PA 34:4

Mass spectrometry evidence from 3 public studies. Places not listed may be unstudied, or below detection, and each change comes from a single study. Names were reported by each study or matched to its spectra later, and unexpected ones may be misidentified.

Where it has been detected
* liver (Mus musculus) [2 studies]
* leaf (Arabidopsis thaliana) [1 study]
* root (Arabidopsis thaliana) [1 study]